pyrF – Orotidine 5'-phosphate decarboxylase, Escherichia coli [P08244]

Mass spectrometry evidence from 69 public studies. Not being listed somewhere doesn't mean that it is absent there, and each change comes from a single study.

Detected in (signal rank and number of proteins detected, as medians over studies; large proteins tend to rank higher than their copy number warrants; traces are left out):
- cultured cells (Escherichia coli with Escherichia virus T7)	rank 480 of 2700 (1 study)
- biofilm	rank 560 of 2100 (2 studies, 360 to 770)
- cultured cells (Escherichia coli with Escherichia phage hildybeyeler)	rank 720 of 2400 (1 study)
- cultured cells	rank 650 of 1700 (61 studies, middle half 510 to 740)
- cultured cells (Escherichia coli with Piromyces finnis)	rank 840 of 1600 (1 study)

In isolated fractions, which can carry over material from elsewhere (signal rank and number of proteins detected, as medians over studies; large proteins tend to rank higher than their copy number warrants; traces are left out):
- cultured cells, membrane vesicles	rank 440 of 1500 (1 study)
- cultured cells, soluble fraction	rank 510 of 2100 (1 study)
- cultured cells, insoluble fraction	rank 550 of 2100 (1 study)
- cultured cells, membrane vesicles, gradient fraction 8	rank 540 of 2000 (1 study)
- cultured cells, protein aggregates	rank 700 of 2400 (1 study)

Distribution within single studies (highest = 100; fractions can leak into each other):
- fractions of cultured cells: membrane vesicles, gradient fraction 8 100, membrane vesicles 96, membrane vesicles, gradient fraction 7 81, membranes 79, down to membrane vesicles, gradient fraction 3 30

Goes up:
- 90 min outgrowth vs stationary phase (0 min), in Escherichia coli K-12 cells growing in LB: 10-fold (n=2)
- hfq deletion vs wild type, in Escherichia coli K-12 MG1655 cells grown in Gutnick minimal medium and nitrogen-starved for 24 h: 1.3-fold (n=3)
- tusA deletion vs wild type, in Escherichia coli BW25113 cells grown anaerobically in LB with nitrate: 1.8-fold (n=3)
- corramycin (0.125x MIC) vs DMSO, in Escherichia coli ATCC 25922 cells grown in LB to early stationary phase: 1.8-fold (n=4)
- K4M* strain vs K4e parental strain, during mevalonate production, in engineered formatotrophic Escherichia coli K4 strains carrying the mevalonate pathway plasmid: 1.9-fold (n=4)
- evolved K4Me1 vs K4e parental strain, during mevalonate production, in engineered formatotrophic Escherichia coli K4 strains carrying the mevalonate pathway plasmid: 1.9-fold (n=4)
- K4M* strain vs K4e parental strain, in engineered formatotrophic Escherichia coli K4 strains: 2-fold (n=3)
- evolved K4Me1 vs K4e parental strain, in engineered formatotrophic Escherichia coli K4 strains: 2.2-fold (n=3)
- evolved K4Me2 vs K4e parental strain, in engineered formatotrophic Escherichia coli K4 strains: 2.7-fold (n=3)
- tolC ybjP double deletion vs wild type, exponential phase, in Escherichia coli BW25113 cells grown in Mueller Hinton broth, exponential phase: 1.8-fold (n=3)
- EPEC-2 infection (2 h) vs uninfected, in human SNU-C5 colorectal cancer cells: 34-fold (n=2)
- EPEC-1 TirAA infection (2 h) vs uninfected, in human SNU-C5 colorectal cancer cells: 58-fold (n=2)

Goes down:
- norvaline added vs no addition, editing-deficient IleRS with clpB deletion, in Escherichia coli K-12 cells: 1.5-fold (n=4)
- periplasmic hGH production (Hbp signal peptide) vs empty vector, in Escherichia coli W3110 Δrha cells carrying a rhamnose-inducible expression vector, grown in LB: quantified only in empty vector (n=3)
- periplasmic hGH production (PhoA signal peptide) vs empty vector, in Escherichia coli W3110 Δrha cells carrying a rhamnose-inducible expression vector, grown in LB: quantified only in empty vector (n=3)
- early stationary phase vs exponential phase, in Escherichia coli K-12 DH5α cells grown in M9LB medium: 1.6-fold (n=3)
- sdsR deletion vs wild type, in Escherichia coli K-12 MG1655 cells grown in Gutnick minimal medium and nitrogen-starved for 24 h: 1.4-fold (n=3)

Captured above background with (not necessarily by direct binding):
- Resc4 pull-down vs column without bait, in soluble lysate of Escherichia coli on Ni-NTA columns: 4.4-fold (n=2)